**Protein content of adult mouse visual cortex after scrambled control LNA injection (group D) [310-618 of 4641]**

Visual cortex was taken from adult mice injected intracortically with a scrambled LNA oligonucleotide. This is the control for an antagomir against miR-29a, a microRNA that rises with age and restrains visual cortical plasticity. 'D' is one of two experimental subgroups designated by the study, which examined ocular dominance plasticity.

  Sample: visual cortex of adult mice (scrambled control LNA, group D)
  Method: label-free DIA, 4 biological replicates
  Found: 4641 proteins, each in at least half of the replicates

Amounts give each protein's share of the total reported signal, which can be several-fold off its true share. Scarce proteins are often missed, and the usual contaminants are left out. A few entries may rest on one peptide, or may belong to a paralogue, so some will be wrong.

{"rank": 310, "symbol": "Ncam1", "share (%)": 0.057}
{"rank": 311, "symbol": "Gpd2", "share (%)": 0.057}
{"rank": 312, "symbol": "Fabp3", "share (%)": 0.057}
{"rank": 313, "symbol": "Rab11b", "share (%)": 0.056}
{"rank": 314, "symbol": "Gnai2", "share (%)": 0.056}
{"rank": 315, "symbol": "Ncald", "share (%)": 0.056}
{"rank": 316, "symbol": "Tsc22d4", "share (%)": 0.056}
{"rank": 317, "symbol": "Ndufa9", "share (%)": 0.056}
{"rank": 318, "symbol": "Slc3a2", "share (%)": 0.055}
{"rank": 319, "symbol": "Nme1", "share (%)": 0.055}
{"rank": 320, "symbol": "Slc12a5", "share (%)": 0.055}
{"rank": 321, "symbol": "Septin11", "share (%)": 0.054}
{"rank": 322, "symbol": "Gnai1", "share (%)": 0.054}
{"rank": 323, "symbol": "Dbi", "share (%)": 0.054}
{"rank": 324, "symbol": "Npepps", "share (%)": 0.053}
{"rank": 325, "symbol": "Impa1", "share (%)": 0.053}
{"rank": 326, "symbol": "Park7", "share (%)": 0.053}
{"rank": 327, "symbol": "Ephb6", "share (%)": 0.053}
{"rank": 328, "symbol": "Atp6v1f", "share (%)": 0.053}
{"rank": 329, "symbol": "Phb2", "share (%)": 0.053}
{"rank": 330, "symbol": "Cap2", "share (%)": 0.053}
{"rank": 331, "symbol": "Hnrnpd", "share (%)": 0.052}
{"rank": 332, "symbol": "Eef2", "share (%)": 0.052}
{"rank": 333, "symbol": "Ndufa2", "share (%)": 0.052}
{"rank": 334, "symbol": "Atp5mk", "share (%)": 0.052}
{"rank": 335, "symbol": "Snap91", "share (%)": 0.052}
{"rank": 336, "symbol": "Phb1", "share (%)": 0.052}
{"rank": 337, "symbol": "Cox7a2", "share (%)": 0.052}
{"rank": 338, "symbol": "Maoa", "share (%)": 0.052}
{"rank": 339, "symbol": "Ppa1", "share (%)": 0.052}
{"rank": 340, "symbol": "Ndufs7", "share (%)": 0.051}
{"rank": 341, "symbol": "Gls", "share (%)": 0.051}
{"rank": 342, "symbol": "Efhd2", "share (%)": 0.051}
{"rank": 343, "symbol": "Dynll2", "share (%)": 0.051}
{"rank": 344, "symbol": "Add2", "share (%)": 0.051}
{"rank": 345, "symbol": "Gsn", "share (%)": 0.051}
{"rank": 346, "symbol": "Rps28", "share (%)": 0.051}
{"rank": 347, "symbol": "Slc25a18", "share (%)": 0.051}
{"rank": 348, "symbol": "Usp5", "share (%)": 0.051}
{"rank": 349, "symbol": "Eif4a1", "share (%)": 0.051}
{"rank": 350, "symbol": "Slc8a2", "share (%)": 0.051}
{"rank": 351, "symbol": "Rpl18", "share (%)": 0.051}
{"rank": 352, "symbol": "C1qbp", "share (%)": 0.051}
{"rank": 353, "symbol": "Uqcrh", "share (%)": 0.051}
{"rank": 354, "symbol": "Ahcyl1", "share (%)": 0.05}
{"rank": 355, "symbol": "Tuba8", "share (%)": 0.05}
{"rank": 356, "symbol": "Phyhip", "share (%)": 0.05}
{"rank": 357, "symbol": "Acox1", "share (%)": 0.05}
{"rank": 358, "symbol": "Pafah1b1", "share (%)": 0.05}
{"rank": 359, "symbol": "Septin5", "share (%)": 0.05}
{"rank": 360, "symbol": "Ywhaq", "share (%)": 0.05}
{"rank": 361, "symbol": "Cisd1", "share (%)": 0.05}
{"rank": 362, "symbol": "Pabpc1", "share (%)": 0.05}
{"rank": 363, "symbol": "Hspa5", "share (%)": 0.05}
{"rank": 364, "symbol": "Cttn", "share (%)": 0.049}
{"rank": 365, "symbol": "Hnrnpu", "share (%)": 0.049}
{"rank": 366, "symbol": "Sars1", "share (%)": 0.049}
{"rank": 367, "symbol": "Fau", "share (%)": 0.049}
{"rank": 368, "symbol": "Tpm1", "share (%)": 0.049}
{"rank": 369, "symbol": "Ndufb11", "share (%)": 0.049}
{"rank": 370, "symbol": "Bcan", "share (%)": 0.049}
{"rank": 371, "symbol": "Rps3", "share (%)": 0.049}
{"rank": 372, "symbol": "Cadm3", "share (%)": 0.049}
{"rank": 373, "symbol": "Pfkp", "share (%)": 0.048}
{"rank": 374, "symbol": "Igsf8", "share (%)": 0.048}
{"rank": 375, "symbol": "Gnb2", "share (%)": 0.048}
{"rank": 376, "symbol": "Hint1", "share (%)": 0.048}
{"rank": 377, "symbol": "Pdxk", "share (%)": 0.048}
{"rank": 378, "symbol": "Ganab", "share (%)": 0.048}
{"rank": 379, "symbol": "Rab8a", "share (%)": 0.048}
{"rank": 380, "symbol": "Pura", "share (%)": 0.048}
{"rank": 381, "symbol": "Camk2d", "share (%)": 0.048}
{"rank": 382, "symbol": "Atp5if1", "share (%)": 0.048}
{"rank": 383, "symbol": "Epb41l3", "share (%)": 0.048}
{"rank": 384, "symbol": "Septin3", "share (%)": 0.047}
{"rank": 385, "symbol": "Cend1", "share (%)": 0.047}
{"rank": 386, "symbol": "Ube2n", "share (%)": 0.047}
{"rank": 387, "symbol": "Tubg1", "share (%)": 0.047}
{"rank": 388, "symbol": "Myl12b", "share (%)": 0.047}
{"rank": 389, "symbol": "Atp5f1e", "share (%)": 0.047}
{"rank": 390, "symbol": "Atp1a4", "share (%)": 0.046}
{"rank": 391, "symbol": "Capzb", "share (%)": 0.046}
{"rank": 392, "symbol": "Rpl27a", "share (%)": 0.046}
{"rank": 393, "symbol": "Hnrnpa1", "share (%)": 0.046}
{"rank": 394, "symbol": "Immt", "share (%)": 0.046}
{"rank": 395, "symbol": "Map1lc3b", "share (%)": 0.046}
{"rank": 396, "symbol": "Eif4h", "share (%)": 0.046}
{"rank": 397, "symbol": "Snrpg", "share (%)": 0.045}
{"rank": 398, "symbol": "Rpsa", "share (%)": 0.045}
{"rank": 399, "symbol": "Klhl10", "share (%)": 0.045}
{"rank": 400, "symbol": "Plcb1", "share (%)": 0.045}
{"rank": 401, "symbol": "Ncan", "share (%)": 0.045}
{"rank": 402, "symbol": "Napb", "share (%)": 0.045}
{"rank": 403, "symbol": "Scamp5", "share (%)": 0.045}
{"rank": 404, "symbol": "Map4", "share (%)": 0.045}
{"rank": 405, "symbol": "Ptprz1", "share (%)": 0.045}
{"rank": 406, "symbol": "L1cam", "share (%)": 0.045}
{"rank": 407, "symbol": "Srsf3", "share (%)": 0.045}
{"rank": 408, "symbol": "Hsp90b1", "share (%)": 0.044}
{"rank": 409, "symbol": "Macroh2a1", "share (%)": 0.044}
{"rank": 410, "symbol": "Mag", "share (%)": 0.044}
{"rank": 411, "symbol": "Dmtn", "share (%)": 0.044}
{"rank": 412, "symbol": "Hsph1", "share (%)": 0.044}
{"rank": 413, "symbol": "Lsamp", "share (%)": 0.044}
{"rank": 414, "symbol": "Actr2", "share (%)": 0.044}
{"rank": 415, "symbol": "Apoo", "share (%)": 0.044}
{"rank": 416, "symbol": "Itpr1", "share (%)": 0.044}
{"rank": 417, "symbol": "Apoe", "share (%)": 0.044}
{"rank": 418, "symbol": "Dnm2", "share (%)": 0.044}
{"rank": 419, "symbol": "Adprh", "share (%)": 0.043}
{"rank": 420, "symbol": "Ppp1ca", "share (%)": 0.043}
{"rank": 421, "symbol": "Mapk1", "share (%)": 0.043}
{"rank": 422, "symbol": "Rps4x", "share (%)": 0.043}
{"rank": 423, "symbol": "Necap1", "share (%)": 0.043}
{"rank": 424, "symbol": "Skp1", "share (%)": 0.043}
{"rank": 425, "symbol": "Cltb", "share (%)": 0.043}
{"rank": 426, "symbol": "Dync1h1", "share (%)": 0.043}
{"rank": 427, "symbol": "Rps9", "share (%)": 0.043}
{"rank": 428, "symbol": "Cep152", "share (%)": 0.043}
{"rank": 429, "symbol": "Prkcg", "share (%)": 0.043}
{"rank": 430, "symbol": "Cadps", "share (%)": 0.043}
{"rank": 431, "symbol": "Rps15a", "share (%)": 0.043}
{"rank": 432, "symbol": "Rps18", "share (%)": 0.043}
{"rank": 433, "symbol": "Pdxp", "share (%)": 0.043}
{"rank": 434, "symbol": "Akr1b1", "share (%)": 0.043}
{"rank": 435, "symbol": "Cplx2", "share (%)": 0.043}
{"rank": 436, "symbol": "Pde1b", "share (%)": 0.042}
{"rank": 437, "symbol": "Qdpr", "share (%)": 0.042}
{"rank": 438, "symbol": "Rpl13", "share (%)": 0.042}
{"rank": 439, "symbol": "Anxa6", "share (%)": 0.042}
{"rank": 440, "symbol": "Fus", "share (%)": 0.042}
{"rank": 441, "symbol": "Ap2s1", "share (%)": 0.041}
{"rank": 442, "symbol": "Palm", "share (%)": 0.041}
{"rank": 443, "symbol": "Nckap1", "share (%)": 0.041}
{"rank": 444, "symbol": "Rps25", "share (%)": 0.041}
{"rank": 445, "symbol": "Ndufa8", "share (%)": 0.041}
{"rank": 446, "symbol": "Ndufa10", "share (%)": 0.041}
{"rank": 447, "symbol": "Pfkl", "share (%)": 0.041}
{"rank": 448, "symbol": "Pld3", "share (%)": 0.041}
{"rank": 449, "symbol": "Arpc3", "share (%)": 0.041}
{"rank": 450, "symbol": "Snca", "share (%)": 0.041}
{"rank": 451, "symbol": "Rasa4", "share (%)": 0.041}
{"rank": 452, "symbol": "Arpc5l", "share (%)": 0.041}
{"rank": 453, "symbol": "Mapre3", "share (%)": 0.041}
{"rank": 454, "symbol": "Pfn1", "share (%)": 0.041}
{"rank": 455, "symbol": "Aldh5a1", "share (%)": 0.04}
{"rank": 456, "symbol": "Ddah1", "share (%)": 0.04}
{"rank": 457, "symbol": "Slc22a1", "share (%)": 0.04}
{"rank": 458, "symbol": "Idh3g", "share (%)": 0.04}
{"rank": 459, "symbol": "Otub1", "share (%)": 0.04}
{"rank": 460, "symbol": "Slc25a22", "share (%)": 0.04}
{"rank": 461, "symbol": "Ndufs4", "share (%)": 0.04}
{"rank": 462, "symbol": "Rtn4", "share (%)": 0.04}
{"rank": 463, "symbol": "Glo1", "share (%)": 0.04}
{"rank": 464, "symbol": "Esd", "share (%)": 0.04}
{"rank": 465, "symbol": "Rap1a", "share (%)": 0.04}
{"rank": 466, "symbol": "Gpm6b", "share (%)": 0.039}
{"rank": 467, "symbol": "Atp5mj", "share (%)": 0.039}
{"rank": 468, "symbol": "Cct8", "share (%)": 0.039}
{"rank": 469, "symbol": "Gars1", "share (%)": 0.039}
{"rank": 470, "symbol": "Etfb", "share (%)": 0.039}
{"rank": 471, "symbol": "Ahcyl2", "share (%)": 0.039}
{"rank": 472, "symbol": "Rpl6", "share (%)": 0.039}
{"rank": 473, "symbol": "Ndufc2", "share (%)": 0.039}
{"rank": 474, "symbol": "Ehd3", "share (%)": 0.039}
{"rank": 475, "symbol": "Slc4a4", "share (%)": 0.039}
{"rank": 476, "symbol": "Hand2", "share (%)": 0.039}
{"rank": 477, "symbol": "Rps13", "share (%)": 0.039}
{"rank": 478, "symbol": "Gpd1", "share (%)": 0.039}
{"rank": 479, "symbol": "Ap2a2", "share (%)": 0.038}
{"rank": 480, "symbol": "Cct3", "share (%)": 0.038}
{"rank": 481, "symbol": "Rps16", "share (%)": 0.038}
{"rank": 482, "symbol": "Nfu1", "share (%)": 0.038}
{"rank": 483, "symbol": "Atp2b4", "share (%)": 0.038}
{"rank": 484, "symbol": "Cbr1", "share (%)": 0.038}
{"rank": 485, "symbol": "Hspa4l", "share (%)": 0.038}
{"rank": 486, "symbol": "Clip1", "share (%)": 0.038}
{"rank": 487, "symbol": "Atp6v1h", "share (%)": 0.038}
{"rank": 488, "symbol": "Fabp5", "share (%)": 0.038}
{"rank": 489, "symbol": "Pdap1", "share (%)": 0.038}
{"rank": 490, "symbol": "Synj1", "share (%)": 0.038}
{"rank": 491, "symbol": "Tiam1", "share (%)": 0.038}
{"rank": 492, "symbol": "Rab2a", "share (%)": 0.038}
{"rank": 493, "symbol": "Smtn", "share (%)": 0.038}
{"rank": 494, "symbol": "Cotl1", "share (%)": 0.038}
{"rank": 495, "symbol": "Mgst3", "share (%)": 0.038}
{"rank": 496, "symbol": "Prrt2", "share (%)": 0.038}
{"rank": 497, "symbol": "Nherf1", "share (%)": 0.038}
{"rank": 498, "symbol": "Ddx39b", "share (%)": 0.038}
{"rank": 499, "symbol": "Rbm38", "share (%)": 0.038}
{"rank": 500, "symbol": "Hnrnpc", "share (%)": 0.037}
{"rank": 501, "symbol": "Suclg1", "share (%)": 0.037}
{"rank": 502, "symbol": "Rab10", "share (%)": 0.037}
{"rank": 503, "symbol": "Pea15", "share (%)": 0.037}
{"rank": 504, "symbol": "Ptges3", "share (%)": 0.037}
{"rank": 505, "symbol": "Bdh1", "share (%)": 0.037}
{"rank": 506, "symbol": "Blmh", "share (%)": 0.037}
{"rank": 507, "symbol": "Lgi1", "share (%)": 0.037}
{"rank": 508, "symbol": "Ddx17", "share (%)": 0.037}
{"rank": 509, "symbol": "Acads", "share (%)": 0.037}
{"rank": 510, "symbol": "Rps19", "share (%)": 0.036}
{"rank": 511, "symbol": "Uqcr10", "share (%)": 0.036}
{"rank": 512, "symbol": "Ank2", "share (%)": 0.036}
{"rank": 513, "symbol": "Lin7a", "share (%)": 0.036}
{"rank": 514, "symbol": "Map1s", "share (%)": 0.036}
{"rank": 515, "symbol": "Vipas39", "share (%)": 0.036}
{"rank": 516, "symbol": "Phgdh", "share (%)": 0.036}
{"rank": 517, "symbol": "Pgrmc1", "share (%)": 0.036}
{"rank": 518, "symbol": "Kif27", "share (%)": 0.036}
{"rank": 519, "symbol": "Pak1", "share (%)": 0.036}
{"rank": 520, "symbol": "Gna11", "share (%)": 0.036}
{"rank": 521, "symbol": "Baiap2", "share (%)": 0.036}
{"rank": 522, "symbol": "Tlr13", "share (%)": 0.036}
{"rank": 523, "symbol": "Acp1", "share (%)": 0.036}
{"rank": 524, "symbol": "Cyfip1", "share (%)": 0.036}
{"rank": 525, "symbol": "Csrp1", "share (%)": 0.036}
{"rank": 526, "symbol": "Pcbp2", "share (%)": 0.035}
{"rank": 527, "symbol": "Gap43", "share (%)": 0.035}
{"rank": 528, "symbol": "Crip2", "share (%)": 0.035}
{"rank": 529, "symbol": "Atp6v1c1", "share (%)": 0.035}
{"rank": 530, "symbol": "Nras", "share (%)": 0.035}
{"rank": 531, "symbol": "Pcp4", "share (%)": 0.035}
{"rank": 532, "symbol": "Hnrnpdl", "share (%)": 0.035}
{"rank": 533, "symbol": "Ppp1r7", "share (%)": 0.035}
{"rank": 534, "symbol": "Etfa", "share (%)": 0.035}
{"rank": 535, "symbol": "Cryab", "share (%)": 0.035}
{"rank": 536, "symbol": "Cd47", "share (%)": 0.035}
{"rank": 537, "symbol": "Uqcr11", "share (%)": 0.035}
{"rank": 538, "symbol": "Hdlbp", "share (%)": 0.034}
{"rank": 539, "symbol": "Rack1", "share (%)": 0.034}
{"rank": 540, "symbol": "Akr1a1", "share (%)": 0.034}
{"rank": 541, "symbol": "Echdc1", "share (%)": 0.034}
{"rank": 542, "symbol": "Grhpr", "share (%)": 0.034}
{"rank": 543, "symbol": "Add1", "share (%)": 0.034}
{"rank": 544, "symbol": "Rps14", "share (%)": 0.034}
{"rank": 545, "symbol": "Negr1", "share (%)": 0.034}
{"rank": 546, "symbol": "Cadps2", "share (%)": 0.034}
{"rank": 547, "symbol": "Cmpk1", "share (%)": 0.034}
{"rank": 548, "symbol": "Plpp3", "share (%)": 0.034}
{"rank": 549, "symbol": "Cnrip1", "share (%)": 0.034}
{"rank": 550, "symbol": "Lrrc8b", "share (%)": 0.034}
{"rank": 551, "symbol": "Tceal5", "share (%)": 0.034}
{"rank": 552, "symbol": "Arpc2", "share (%)": 0.034}
{"rank": 553, "symbol": "Rab1a", "share (%)": 0.034}
{"rank": 554, "symbol": "Eif4a2", "share (%)": 0.034}
{"rank": 555, "symbol": "Gpd1l", "share (%)": 0.034}
{"rank": 556, "symbol": "Syngap1", "share (%)": 0.033}
{"rank": 557, "symbol": "Ptpa", "share (%)": 0.033}
{"rank": 558, "symbol": "Asrgl1", "share (%)": 0.033}
{"rank": 559, "symbol": "Prkaca", "share (%)": 0.033}
{"rank": 560, "symbol": "H1-5", "share (%)": 0.033}
{"rank": 561, "symbol": "Vamp1", "share (%)": 0.033}
{"rank": 562, "symbol": "Psma4", "share (%)": 0.033}
{"rank": 563, "symbol": "Cndp2", "share (%)": 0.033}
{"rank": 564, "symbol": "Bsg", "share (%)": 0.033}
{"rank": 565, "symbol": "Srsf1", "share (%)": 0.033}
{"rank": 566, "symbol": "Psma1", "share (%)": 0.033}
{"rank": 567, "symbol": "Cdc42", "share (%)": 0.032}
{"rank": 568, "symbol": "Rgs6", "share (%)": 0.032}
{"rank": 569, "symbol": "Sec22b", "share (%)": 0.032}
{"rank": 570, "symbol": "Psd3", "share (%)": 0.032}
{"rank": 571, "symbol": "Actr3", "share (%)": 0.032}
{"rank": 572, "symbol": "Hprt1", "share (%)": 0.032}
{"rank": 573, "symbol": "Psat1", "share (%)": 0.032}
{"rank": 574, "symbol": "Septin6", "share (%)": 0.032}
{"rank": 575, "symbol": "Vps35", "share (%)": 0.032}
{"rank": 576, "symbol": "Dpysl4", "share (%)": 0.032}
{"rank": 577, "symbol": "Ndufb8", "share (%)": 0.032}
{"rank": 578, "symbol": "Eef1g", "share (%)": 0.032}
{"rank": 579, "symbol": "Acot13", "share (%)": 0.032}
{"rank": 580, "symbol": "Rps6", "share (%)": 0.032}
{"rank": 581, "symbol": "Camkv", "share (%)": 0.032}
{"rank": 582, "symbol": "Gatd3", "share (%)": 0.032}
{"rank": 583, "symbol": "Acyp1", "share (%)": 0.032}
{"rank": 584, "symbol": "Rpl7a", "share (%)": 0.032}
{"rank": 585, "symbol": "Rpl7", "share (%)": 0.031}
{"rank": 586, "symbol": "Septin8", "share (%)": 0.031}
{"rank": 587, "symbol": "Hras", "share (%)": 0.031}
{"rank": 588, "symbol": "Fth1", "share (%)": 0.031}
{"rank": 589, "symbol": "Gng12", "share (%)": 0.031}
{"rank": 590, "symbol": "Tubal3", "share (%)": 0.031}
{"rank": 591, "symbol": "Sv2b", "share (%)": 0.031}
{"rank": 592, "symbol": "Mcu", "share (%)": 0.031}
{"rank": 593, "symbol": "Myl6", "share (%)": 0.031}
{"rank": 594, "symbol": "Cyb5b", "share (%)": 0.031}
{"rank": 595, "symbol": "H1-0", "share (%)": 0.031}
{"rank": 596, "symbol": "Ndufv3", "share (%)": 0.031}
{"rank": 597, "symbol": "Rapgef2", "share (%)": 0.031}
{"rank": 598, "symbol": "Ndufb4", "share (%)": 0.031}
{"rank": 599, "symbol": "Cldn11", "share (%)": 0.031}
{"rank": 600, "symbol": "Dynll1", "share (%)": 0.031}
{"rank": 601, "symbol": "Nipsnap1", "share (%)": 0.031}
{"rank": 602, "symbol": "Rad23b", "share (%)": 0.031}
{"rank": 603, "symbol": "Psmb2", "share (%)": 0.031}
{"rank": 604, "symbol": "Rpl31", "share (%)": 0.031}
{"rank": 605, "symbol": "Pdcd6ip", "share (%)": 0.03}
{"rank": 606, "symbol": "Atp6v1d", "share (%)": 0.03}
{"rank": 607, "symbol": "Hars1", "share (%)": 0.03}
{"rank": 608, "symbol": "Lancl2", "share (%)": 0.03}
{"rank": 609, "symbol": "Rpl26", "share (%)": 0.03}
{"rank": 610, "symbol": "Hnrnph1", "share (%)": 0.03}
{"rank": 611, "symbol": "Pcbp1", "share (%)": 0.03}
{"rank": 612, "symbol": "Bsn", "share (%)": 0.03}
{"rank": 613, "symbol": "Dnm1l", "share (%)": 0.03}
{"rank": 614, "symbol": "Rab14", "share (%)": 0.03}
{"rank": 615, "symbol": "Pc", "share (%)": 0.03}
{"rank": 616, "symbol": "Gfap", "share (%)": 0.03}
{"rank": 617, "symbol": "Snrnp70", "share (%)": 0.03}
{"rank": 618, "symbol": "Prdm16", "share (%)": 0.03}